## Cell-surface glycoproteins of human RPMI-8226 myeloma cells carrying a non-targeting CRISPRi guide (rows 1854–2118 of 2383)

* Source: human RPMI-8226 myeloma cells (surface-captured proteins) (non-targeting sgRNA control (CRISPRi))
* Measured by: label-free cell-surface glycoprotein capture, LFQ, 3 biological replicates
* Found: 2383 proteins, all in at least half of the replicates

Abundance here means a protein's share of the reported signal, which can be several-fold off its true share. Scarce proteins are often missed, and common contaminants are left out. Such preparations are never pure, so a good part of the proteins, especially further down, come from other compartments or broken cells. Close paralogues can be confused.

* PNPLA6 – Patatin-like phospholipase domain-containing protein 6	23 ppm, usual location: endoplasmic reticulum
* YIPF1 – Protein YIPF1	23 ppm, usual location: Golgi and late endosome membrane
* PTK2B – Protein-tyrosine kinase 2-beta	23 ppm, usual location: cytoplasm and perinuclear region
* G3BP1 – Ras GTPase-activating protein-binding protein 1	23 ppm, usual location: cytoplasm and cytosol
* CDK2 – Cyclin-dependent kinase 2	22 ppm, usual location: cytoplasm and cytoskeleton
* ERBIN – Erbin	22 ppm, usual location: cell junction and hemidesmosome
* TARS1 – Threonine--tRNA ligase 1, cytoplasmic	22 ppm, usual location: cytoplasm
* POLR2C – DNA-directed RNA polymerase II subunit RPB3	22 ppm, usual location: nucleus
* GLT8D1 – Glycosyltransferase 8 domain-containing protein 1	22 ppm, usual location: membrane
* CHD1 – Chromodomain-helicase-DNA-binding protein 1	22 ppm, usual location: nucleus and cytoplasm
* FAM98A – Protein FAM98A	22 ppm
* FUS/TAF15 – RNA-binding protein FUS	22 ppm, usual location: nucleus
* UXS1 – UDP-glucuronic acid decarboxylase 1	22 ppm, usual location: Golgi
* ABHD11 – sn-1-specific diacylglycerol lipase ABHD11	22 ppm, usual location: mitochondrion
* DOCK10 – Dedicator of cytokinesis protein 10	22 ppm, usual location: nucleus and cytoplasm
* GNPTG – N-acetylglucosamine-1-phosphotransferase subunit gamma	22 ppm, usual location: secreted and Golgi
* STRBP – Spermatid perinuclear RNA-binding protein	22 ppm, usual location: cytoplasm
* ERAL1 – GTPase Era, mitochondrial	22 ppm, usual location: mitochondrion
* TSFM – Elongation factor Ts, mitochondrial	22 ppm, usual location: mitochondrion
* DUT – Deoxyuridine 5'-triphosphate nucleotidohydrolase, mitochondrial	22 ppm, usual location: nucleus and mitochondrion
* STK26 – Serine/threonine-protein kinase 26	22 ppm, usual location: cytoplasm and Golgi
* SCYL1 – N-terminal kinase-like protein	22 ppm, usual location: cytoplasm and cytoskeleton
* CGAS – Cyclic GMP-AMP synthase	22 ppm, usual location: nucleus and chromosome
* HSDL1 – Inactive hydroxysteroid dehydrogenase-like protein 1	22 ppm, usual location: mitochondrion
* TMED1 – Transmembrane emp24 domain-containing protein 1	22 ppm, usual location: cell membrane and endoplasmic reticulum
* SRPK1 – SRSF protein kinase 1	22 ppm, usual location: cytoplasm and nucleus
* RAB3D – Ras-related protein Rab-3D	22 ppm, usual location: cell membrane
* TMEM115 – Transmembrane protein 115	22 ppm, usual location: Golgi
* FCGR2B – Low affinity immunoglobulin gamma Fc region receptor II-b	22 ppm, usual location: cell membrane
* GPAT3 – Glycerol-3-phosphate acyltransferase 3	22 ppm, usual location: endoplasmic reticulum
* SF3B5 – Splicing factor 3B subunit 5	22 ppm, usual location: nucleus
* HMGB2 – High mobility group protein B2	22 ppm, usual location: nucleus and chromosome
* KEL – Kell blood group glycoprotein	22 ppm, usual location: cell membrane
* ZNF326 – DBIRD complex subunit ZNF326	22 ppm, usual location: nucleus
* EFCAB14 – EF-hand calcium-binding domain-containing protein 14	22 ppm
* RFC1 – Replication factor C subunit 1	22 ppm, usual location: nucleus
* CREG1 – Protein CREG1	22 ppm, usual location: secreted
* TMEM126B – Complex I assembly factor TMEM126B, mitochondrial	22 ppm, usual location: mitochondrion
* PRPF3 – U4/U6 small nuclear ribonucleoprotein Prp3	22 ppm, usual location: nucleus
* NOTCH1 – Neurogenic locus notch homolog protein 1	22 ppm, usual location: cell membrane and late endosome membrane
* VPS52 – Vacuolar protein sorting-associated protein 52 homolog	22 ppm, usual location: Golgi and endosome membrane
* LPCAT3 – Lysophospholipid acyltransferase 5	21 ppm, usual location: endoplasmic reticulum
* PUS1 – Pseudouridylate synthase 1 homolog	21 ppm, usual location: mitochondrion and nucleus
* WASF2 – Actin-binding protein WASF2	21 ppm, usual location: cytoplasm and cytoskeleton
* PPP1CC – Serine/threonine-protein phosphatase PP1-gamma catalytic subunit	21 ppm, usual location: cytoplasm and nucleus
* PACS1 – Phosphofurin acidic cluster sorting protein 1	21 ppm, usual location: Golgi
* GAPVD1 – GTPase-activating protein and VPS9 domain-containing protein 1	21 ppm, usual location: membrane and endosome
* RAB22A – Ras-related protein Rab-22A	21 ppm, usual location: endosome membrane and cell membrane
* DDX56 – Probable ATP-dependent RNA helicase DDX56	21 ppm, usual location: nucleus and nucleolus
* PDPR – Pyruvate dehydrogenase phosphatase regulatory subunit, mitochondrial	21 ppm, usual location: mitochondrion
* EIF2AK2 – Interferon-induced, double-stranded RNA-activated protein kinase	21 ppm, usual location: cytoplasm and nucleus
* WDR12 – Ribosome biogenesis protein WDR12	21 ppm, usual location: nucleus and nucleolus
* TPP2 – Tripeptidyl-peptidase 2	21 ppm, usual location: cytoplasm and nucleus
* ARPC1B – Actin-related protein 2/3 complex subunit 1B	21 ppm, usual location: cytoplasm and cytoskeleton
* ERMP1 – Endoplasmic reticulum metallopeptidase 1	21 ppm, usual location: endoplasmic reticulum
* DHX37 – Probable ATP-dependent RNA helicase DHX37	21 ppm, usual location: nucleus and nucleolus
* MAP4 – Microtubule-associated protein 4	21 ppm, usual location: cytoplasm and cytoskeleton
* SLC23A2 – Solute carrier family 23 member 2	21 ppm, usual location: cell membrane
* LMBRD2 – G-protein coupled receptor-associated protein LMBRD2	21 ppm, usual location: cell membrane
* PMM2 – Phosphomannomutase 2	21 ppm, usual location: cytoplasm
* TENT2 – Poly(A) RNA polymerase GLD2	21 ppm, usual location: cytoplasm and nucleus
* COG3 – Conserved oligomeric Golgi complex subunit 3	21 ppm, usual location: Golgi
* PPIG – Peptidyl-prolyl cis-trans isomerase G	20 ppm, usual location: nucleus
* POLR1C – DNA-directed RNA polymerases I and III subunit RPAC1	20 ppm, usual location: nucleus and nucleolus
* DERL2 – Derlin-2	20 ppm, usual location: endoplasmic reticulum
* TOMM40L – Mitochondrial import receptor subunit TOM40B	20 ppm, usual location: mitochondrion
* WASHC4 – WASH complex subunit 4	20 ppm, usual location: early endosome
* NKAP/NKAPL – NF-kappa-B-activating protein	20 ppm, usual location: nucleus
* MRPL18 – Large ribosomal subunit protein uL18m	20 ppm, usual location: mitochondrion
* BMPR2 – Bone morphogenetic protein receptor type-2	20 ppm, usual location: cell membrane
* MRPS10 – Small ribosomal subunit protein uS10m	20 ppm, usual location: mitochondrion
* DDX20 – Probable ATP-dependent RNA helicase DDX20	20 ppm, usual location: cytoplasm and nucleus
* SLCO3A1 – Solute carrier organic anion transporter family member 3A1	20 ppm, usual location: basolateral cell membrane and apical cell membrane
* MRPL46 – Large ribosomal subunit protein mL46	20 ppm, usual location: mitochondrion
* CBS – Cystathionine beta-synthase	20 ppm, usual location: cytoplasm and nucleus
* SEC62 – Translocation protein SEC62	20 ppm, usual location: endoplasmic reticulum
* CSNK2A2 – Casein kinase II subunit alpha'	20 ppm, usual location: nucleus and cytoplasm
* TRPV2 – Transient receptor potential cation channel subfamily V member 2	20 ppm, usual location: cell membrane and cytoplasm
* ZNF598 – E3 ubiquitin-protein ligase ZNF598	20 ppm, usual location: cytoplasm and cytosol
* LARP1 – La-related protein 1	20 ppm, usual location: cytoplasm and cytoplasmic granule
* SLC35F2 – Solute carrier family 35 member F2	20 ppm, usual location: membrane
* CTSD – Cathepsin D	20 ppm, usual location: lysosome and melanosome
* BRD4 – Bromodomain-containing protein 4	19 ppm, usual location: nucleus and chromosome
* MRPS35 – Small ribosomal subunit protein mS35	19 ppm, usual location: mitochondrion
* PRPF38A – Pre-mRNA-splicing factor 38A	19 ppm, usual location: nucleus
* MRPL9 – Large ribosomal subunit protein bL9m	19 ppm, usual location: mitochondrion
* PBXIP1 – Pre-B-cell leukemia transcription factor-interacting protein 1	19 ppm, usual location: cytoplasm and cytoskeleton
* SNRPB2 – U2 small nuclear ribonucleoprotein B''	19 ppm, usual location: nucleus
* PEX3 – Peroxisomal biogenesis factor 3	19 ppm, usual location: peroxisome
* ISOC2 – Isochorismatase domain-containing protein 2	19 ppm, usual location: cytoplasm and nucleus
* ABHD10 – Palmitoyl-protein thioesterase ABHD10, mitochondrial	19 ppm, usual location: mitochondrion
* ENO2 – Gamma-enolase	19 ppm, usual location: cytoplasm and cell membrane
* MRPL45 – Large ribosomal subunit protein mL45	19 ppm, usual location: mitochondrion
* MELTF – Melanotransferrin	19 ppm, usual location: cell membrane
* ITPR3 – Inositol 1,4,5-trisphosphate-gated calcium channel ITPR3	19 ppm, usual location: endoplasmic reticulum and cytoplasmic vesicle
* TMEM259 – Membralin	19 ppm, usual location: endoplasmic reticulum
* XRCC1 – DNA repair protein XRCC1	19 ppm, usual location: nucleus and chromosome
* GTF3C1 – General transcription factor 3C polypeptide 1	19 ppm, usual location: nucleus
* RING1 – E3 ubiquitin-protein ligase RING1	19 ppm, usual location: nucleus
* PSMB2 – Proteasome subunit beta type-2	19 ppm, usual location: cytoplasm and nucleus
* PEX11B – Peroxisomal membrane protein 11B	19 ppm, usual location: peroxisome
* ALOX5AP – Arachidonate 5-lipoxygenase-activating protein	19 ppm, usual location: nucleus and endoplasmic reticulum
* EMC4 – ER membrane protein complex subunit 4	19 ppm, usual location: endoplasmic reticulum
* TMEM192 – Transmembrane protein 192	19 ppm, usual location: lysosome and late endosome
* NAPA – Alpha-soluble NSF attachment protein	19 ppm, usual location: cell membrane
* JSRP1 – Junctional sarcoplasmic reticulum protein 1	19 ppm, usual location: sarcoplasmic reticulum membrane and endoplasmic reticulum
* ELOB – Elongin-B	19 ppm, usual location: nucleus
* DPM3 – Dolichol-phosphate mannosyltransferase subunit 3	19 ppm, usual location: endoplasmic reticulum
* APH1A – Gamma-secretase subunit APH-1A	19 ppm, usual location: endoplasmic reticulum and Golgi
* HID1 – Protein HID1	19 ppm, usual location: cytoplasm and Golgi
* ICMT – Protein-S-isoprenylcysteine O-methyltransferase	18 ppm, usual location: endoplasmic reticulum
* SLC16A10 – Monocarboxylate transporter 10	18 ppm, usual location: cell membrane and basolateral cell membrane
* TXNDC12 – Thioredoxin domain-containing protein 12	18 ppm, usual location: endoplasmic reticulum
* MRTO4 – mRNA turnover protein 4 homolog	18 ppm, usual location: nucleus and nucleolus
* TMEM245 – Transmembrane protein 245	18 ppm, usual location: membrane
* IGSF10 – Immunoglobulin superfamily member 10	18 ppm, usual location: secreted
* GLA – Alpha-galactosidase A	18 ppm, usual location: lysosome
* NMD3 – 60S ribosomal export protein NMD3	18 ppm, usual location: cytoplasm and nucleus
* KIFC1 – Kinesin-like protein KIFC1	18 ppm, usual location: nucleus and cytoplasm
* DHRS7 – Dehydrogenase/reductase SDR family member 7	18 ppm, usual location: endoplasmic reticulum
* CUTA – Protein CutA	18 ppm
* COPS2 – COP9 signalosome complex subunit 2	18 ppm, usual location: cytoplasm and nucleus
* HYAL2 – Hyaluronidase-2	18 ppm, usual location: cell membrane
* DERL3 – Derlin-3	18 ppm, usual location: endoplasmic reticulum
* NTMT1 – N-terminal Xaa-Pro-Lys N-methyltransferase 1	18 ppm, usual location: nucleus
* MAGEC1 – Melanoma-associated antigen C1	18 ppm, usual location: cytoplasm
* GLCE – D-glucuronyl C5-epimerase	18 ppm, usual location: Golgi
* DUS3L – tRNA-dihydrouridine(47) synthase [NAD(P)(+)]-like	18 ppm
* MDC1 – Mediator of DNA damage checkpoint protein 1	18 ppm, usual location: nucleus and chromosome
* BRIX1 – Ribosome biogenesis protein BRX1 homolog	18 ppm, usual location: nucleus and nucleolus
* RHOT1 – Mitochondrial Rho GTPase 1	18 ppm, usual location: mitochondrion
* HMOX2 – Heme oxygenase 2	18 ppm, usual location: microsome membrane and endoplasmic reticulum
* MTPAP – Poly(A) RNA polymerase, mitochondrial	18 ppm, usual location: cytoplasm and mitochondrion
* ECHS1 – Enoyl-CoA hydratase, mitochondrial	18 ppm, usual location: mitochondrion
* MFAP3/MFAP3L – Microfibril-associated glycoprotein 3	18 ppm, usual location: cell membrane
* RTF1 – RNA polymerase-associated protein RTF1 homolog	18 ppm, usual location: nucleus and nucleoplasm
* CBR1 – Carbonyl reductase [NADPH] 1	18 ppm, usual location: cytoplasm
* PDK1 – [Pyruvate dehydrogenase (acetyl-transferring)] kinase isozyme 1, mitochondrial	18 ppm, usual location: mitochondrion
* EXTL2 – Exostosin-like 2	18 ppm, usual location: endoplasmic reticulum and secreted
* ODR4 – Protein odr-4 homolog	18 ppm, usual location: membrane
* STRAP – Serine-threonine kinase receptor-associated protein	18 ppm, usual location: cytoplasm and nucleus
* GXYLT1 – Glucoside xylosyltransferase 1	18 ppm, usual location: membrane
* IL21R – Interleukin-21 receptor	18 ppm, usual location: membrane
* MRPS25 – Small ribosomal subunit protein mS25	18 ppm, usual location: mitochondrion
* SMARCB1 – SWI/SNF-related matrix-associated actin-dependent regulator of chromatin subfamily B member 1	18 ppm, usual location: nucleus
* RNPEP – Aminopeptidase B	17 ppm, usual location: secreted
* KDM2A – Lysine-specific demethylase 2A	17 ppm, usual location: nucleus and nucleoplasm
* GDE1 – Glycerophosphodiester phosphodiesterase 1	17 ppm, usual location: cell membrane and cytoplasmic vesicle membrane
* GMDS – GDP-mannose 4,6 dehydratase	17 ppm
* MFSD6 – Major facilitator superfamily domain-containing protein 6	17 ppm, usual location: membrane
* UTP18 – U3 small nucleolar RNA-associated protein 18 homolog	17 ppm, usual location: nucleus and nucleolus
* GALNT7 – N-acetylgalactosaminyltransferase 7	17 ppm, usual location: Golgi
* MT-ND5 – NADH-ubiquinone oxidoreductase chain 5	17 ppm, usual location: mitochondrion
* COMMD2 – COMM domain-containing protein 2	17 ppm, usual location: cytoplasm
* NDUFB4 – NADH dehydrogenase [ubiquinone] 1 beta subcomplex subunit 4	17 ppm, usual location: mitochondrion
* EXOSC9 – Exosome complex component RRP45	17 ppm, usual location: cytoplasm and nucleus
* BCKDK – Branched-chain alpha-ketoacid dehydrogenase kinase	17 ppm, usual location: mitochondrion
* VKORC1L1 – Vitamin K epoxide reductase complex subunit 1-like protein 1	17 ppm, usual location: endoplasmic reticulum
* IKZF1 – DNA-binding protein Ikaros	17 ppm, usual location: nucleus and cytoplasm
* COX15 – Heme A synthase COX15	17 ppm, usual location: mitochondrion
* CALHM6 – Calcium homeostasis modulator protein 6	17 ppm, usual location: cell membrane
* MTO1 – 5-taurinomethyluridine-[tRNA] synthase subunit MTO1, mitochondrial	17 ppm, usual location: mitochondrion
* IFNGR1 – Interferon gamma receptor 1	17 ppm, usual location: cell membrane
* SCAMP1 – Secretory carrier-associated membrane protein 1	17 ppm, usual location: Golgi and recycling endosome membrane
* FAM174A – Membrane protein FAM174A	17 ppm, usual location: membrane
* MAGED2 – Melanoma-associated antigen D2	17 ppm
* GPX4 – Phospholipid hydroperoxide glutathione peroxidase GPX4	17 ppm, usual location: mitochondrion and cytoplasm
* PPP2R5D – Serine/threonine-protein phosphatase 2A 56 kDa regulatory subunit delta isoform	17 ppm, usual location: cytoplasm and nucleus
* DNAH1 – Dynein axonemal heavy chain 1	16 ppm, usual location: cytoplasm and cytoskeleton
* USP39 – Ubiquitin carboxyl-terminal hydrolase 39	16 ppm, usual location: nucleus
* ATP8B2 – Phospholipid-transporting ATPase ID	16 ppm, usual location: cell membrane and endoplasmic reticulum
* SLC2A6 – Solute carrier family 2, facilitated glucose transporter member 6	16 ppm, usual location: lysosome
* SEC61G – Protein transport protein Sec61 subunit gamma	16 ppm, usual location: endoplasmic reticulum
* PRPS2 – Ribose-phosphate pyrophosphokinase 2	16 ppm
* WDR33 – pre-mRNA 3' end processing protein WDR33	16 ppm, usual location: nucleus
* MAPK3 – Mitogen-activated protein kinase 3	16 ppm, usual location: cytoplasm and nucleus
* MRPS17 – Small ribosomal subunit protein uS17m	16 ppm, usual location: mitochondrion
* TRAM2 – Translocating chain-associated membrane protein 2	16 ppm, usual location: membrane
* RDH11 – Retinol dehydrogenase 11	16 ppm, usual location: endoplasmic reticulum
* NOL11 – Nucleolar protein 11	16 ppm, usual location: nucleus and nucleolus
* SMU1 – WD40 repeat-containing protein SMU1	16 ppm, usual location: cytoplasm and nucleus
* MAGEA9 – Melanoma-associated antigen 9	16 ppm
* SLC38A9 – Neutral amino acid transporter 9	16 ppm, usual location: lysosome and late endosome membrane
* STK10 – Serine/threonine-protein kinase 10	16 ppm, usual location: cell membrane
* CDK9 – Cyclin-dependent kinase 9	16 ppm, usual location: nucleus and cytoplasm
* PSMG1 – Proteasome assembly chaperone 1	16 ppm, usual location: cytoplasm and endoplasmic reticulum
* NAA15 – N-alpha-acetyltransferase 15, NatA auxiliary subunit	16 ppm, usual location: cytoplasm and nucleus
* PPP6C – Serine/threonine-protein phosphatase 6 catalytic subunit	16 ppm, usual location: mitochondrion and cytoplasm
* MCEE – Methylmalonyl-CoA epimerase, mitochondrial	16 ppm, usual location: mitochondrion
* EDEM2 – ER degradation-enhancing alpha-mannosidase-like protein 2	15 ppm, usual location: endoplasmic reticulum
* DECR2 – Peroxisomal 2,4-dienoyl-CoA reductase [(3E)-enoyl-CoA-producing]	15 ppm, usual location: peroxisome
* DOP1B – Protein DOP1B	15 ppm, usual location: early endosome membrane and Golgi
* ANKRD28 – Serine/threonine-protein phosphatase 6 regulatory ankyrin repeat subunit A	15 ppm, usual location: nucleus and nucleoplasm
* ENDOD1 – Endonuclease domain-containing 1 protein	15 ppm, usual location: secreted
* ADNP – Activity-dependent neuroprotector homeobox protein	15 ppm, usual location: nucleus and chromosome
* APOL2 – Apolipoprotein L2	15 ppm, usual location: cytoplasm
* HINT2 – Adenosine 5'-monophosphoramidase HINT2	15 ppm, usual location: mitochondrion
* CSDE1 – Cold shock domain-containing protein E1	15 ppm, usual location: cytoplasm and stress granule
* FASTKD5 – FAST kinase domain-containing protein 5, mitochondrial	15 ppm, usual location: mitochondrion
* URB2 – Unhealthy ribosome biogenesis protein 2 homolog	15 ppm, usual location: nucleus and nucleolus
* SGPL1 – Sphingosine-1-phosphate lyase 1	15 ppm, usual location: endoplasmic reticulum
* GPD2 – Glycerol-3-phosphate dehydrogenase, mitochondrial	15 ppm, usual location: mitochondrion
* MRPS11 – Small ribosomal subunit protein uS11m	15 ppm, usual location: mitochondrion
* TPI1 – Triosephosphate isomerase	15 ppm, usual location: cytoplasm
* AMFR – E3 ubiquitin-protein ligase AMFR	15 ppm, usual location: endoplasmic reticulum
* UTP4 – U3 small nucleolar RNA-associated protein 4 homolog	15 ppm, usual location: nucleus and nucleolus
* TLR6 – Toll-like receptor 6	15 ppm, usual location: cell membrane and cytoplasmic vesicle
* IDH1 – Isocitrate dehydrogenase [NADP] cytoplasmic	15 ppm, usual location: cytoplasm and cytosol
* PTPMT1 – Phosphatidylglycerophosphatase and protein-tyrosine phosphatase 1	15 ppm, usual location: mitochondrion
* GET3 – ATPase GET3	15 ppm, usual location: cytoplasm and endoplasmic reticulum
* NUP88 – Nuclear pore complex protein Nup88	15 ppm, usual location: nucleus and nuclear pore complex
* BMS1 – Ribosome biogenesis protein BMS1 homolog	15 ppm, usual location: nucleus and nucleolus
* MFSD10 – Major facilitator superfamily domain-containing protein 10	15 ppm, usual location: nucleus and cell membrane
* CLEC7A – C-type lectin domain family 7 member A	15 ppm, usual location: cell membrane and cytoplasm
* YTHDF2 – YTH domain-containing family protein 2	15 ppm, usual location: cytoplasm and cytosol
* RMDN3 – Regulator of microtubule dynamics protein 3	15 ppm, usual location: mitochondrion and cytoplasm
* SELL – L-selectin	15 ppm, usual location: cell membrane
* PMVK – Phosphomevalonate kinase	14 ppm, usual location: cytoplasm and cytosol
* POLD3 – DNA polymerase delta subunit 3	14 ppm, usual location: cytoplasm and nucleus
* KIF5B – Kinesin-1 heavy chain	14 ppm, usual location: cytoplasm and cytoskeleton
* HPRT1 – Hypoxanthine-guanine phosphoribosyltransferase	14 ppm, usual location: cytoplasm
* CPOX – Oxygen-dependent coproporphyrinogen-III oxidase, mitochondrial	14 ppm, usual location: mitochondrion
* IL4I1 – L-amino-acid oxidase	14 ppm, usual location: secreted and lysosome
* SF1 – Splicing factor 1	14 ppm, usual location: nucleus
* PHF5A – PHD finger-like domain-containing protein 5A	14 ppm, usual location: nucleus
* TRA2B – Transformer-2 protein homolog beta	14 ppm, usual location: nucleus
* ARF6 – ADP-ribosylation factor 6	14 ppm, usual location: cytoplasm and cytosol
* PELO – Protein pelota homolog	14 ppm, usual location: cytoplasm
* CANT1 – Soluble calcium-activated nucleotidase 1	14 ppm, usual location: endoplasmic reticulum and Golgi
* MAGEA1 – Melanoma-associated antigen 1	14 ppm, usual location: cytoplasm and nucleus
* SLC46A1 – Proton-coupled folate transporter	14 ppm, usual location: cell membrane and apical cell membrane
* CMSS1 – Protein CMSS1	14 ppm
* TOR2A – Torsin-2A	14 ppm, usual location: endoplasmic reticulum
* MRPL27 – Large ribosomal subunit protein bL27m	14 ppm, usual location: mitochondrion
* SLC39A7 – Zinc transporter SLC39A7	14 ppm, usual location: endoplasmic reticulum and Golgi
* FOXRED1 – FAD-dependent oxidoreductase domain-containing protein 1	14 ppm, usual location: mitochondrion
* TFB1M – Dimethyladenosine transferase 1, mitochondrial	14 ppm, usual location: mitochondrion
* VKORC1 – Vitamin K epoxide reductase complex subunit 1	14 ppm, usual location: endoplasmic reticulum
* AASDHPPT – L-aminoadipate-semialdehyde dehydrogenase-phosphopantetheinyl transferase	14 ppm, usual location: cytoplasm and cytosol
* PRORP – Mitochondrial ribonuclease P catalytic subunit	14 ppm, usual location: mitochondrion
* UTP15 – U3 small nucleolar RNA-associated protein 15 homolog	14 ppm, usual location: nucleus and nucleolus
* MON2 – Protein MON2 homolog	14 ppm, usual location: early endosome membrane
* ORC3 – Origin recognition complex subunit 3	14 ppm, usual location: nucleus and chromosome
* EXOC1 – Exocyst complex component 1	14 ppm, usual location: midbody and midbody ring
* TMEM161A – Transmembrane protein 161A	13 ppm, usual location: membrane
* PDCD4 – Programmed cell death protein 4	13 ppm, usual location: nucleus and cytoplasm
* TTI1 – TELO2-interacting protein 1 homolog	13 ppm, usual location: cytoplasm
* SNAP23 – Synaptosomal-associated protein 23	13 ppm, usual location: cell membrane and synapse
* LRRC47 – Leucine-rich repeat-containing protein 47	13 ppm
* GBE1 – 1,4-alpha-glucan-branching enzyme	13 ppm
* SUPV3L1 – ATP-dependent RNA helicase SUPV3L1, mitochondrial	13 ppm, usual location: nucleus and mitochondrion
* FAHD1 – Oxaloacetate tautomerase FAHD1, mitochondrial	13 ppm, usual location: mitochondrion and cytoplasm
* ARRDC1 – Arrestin domain-containing protein 1	13 ppm, usual location: cell membrane
* SHC1 – SHC-transforming protein 1	13 ppm, usual location: cytoplasm and cell junction
* AKAP8L – A-kinase anchor protein 8-like	13 ppm, usual location: nucleus and pml body
* VAMP8 – Vesicle-associated membrane protein 8	13 ppm, usual location: lysosome and early endosome membrane
* CUL4B – Cullin-4B	13 ppm, usual location: cytoplasm and nucleus
* DDRGK1 – DDRGK domain-containing protein 1	13 ppm, usual location: endoplasmic reticulum
* HEATR3 – HEAT repeat-containing protein 3	13 ppm
* STING1 – Stimulator of interferon genes protein	13 ppm, usual location: endoplasmic reticulum and cytoplasm
* RAB33A – Ras-related protein Rab-33A	13 ppm, usual location: cell membrane
* HDAC2 – Histone deacetylase 2	13 ppm, usual location: nucleus and cytoplasm
* FAM162A – Protein FAM162A	13 ppm, usual location: mitochondrion
* HCCS – Holocytochrome c-type synthase	13 ppm, usual location: mitochondrion and membrane
* LSP1 – Lymphocyte-specific protein 1	13 ppm, usual location: cell membrane